Arabidopsis thaliana MDF20.5, Isopentenyl-diphosphate delta-isomerase

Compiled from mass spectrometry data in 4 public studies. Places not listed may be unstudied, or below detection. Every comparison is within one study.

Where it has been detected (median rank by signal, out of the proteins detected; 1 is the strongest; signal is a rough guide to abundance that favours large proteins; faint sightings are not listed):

- seed  no. 1900 of 7800 (1 study)
- whole plant  no. 3800 of 10000 (1 study)

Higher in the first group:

- seeds of Arabidopsis thaliana accession Col-0 | imbibed (48 h) vs after-ripened seeds, monosomal fraction | 4.2x (n=3)

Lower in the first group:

- seeds of Arabidopsis thaliana accession Cvi-0 vs seeds of Arabidopsis thaliana accession Col-0 | Cvi-0 vs Col-0, imbibed seeds, polysomal fraction | 2x (n=3)

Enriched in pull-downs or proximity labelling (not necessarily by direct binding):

- anti-GFP pull-downs from leaves of adult Arabidopsis thaliana plants inoculated with Pseudomonas syringae pv. tomato DC3000 (HopZ1a) | YFP-RH3 pull-down vs untransformed control, Pst DC3000 (HopZ1a) inoculated | quantified only in RH3 HopZ1a (n=3)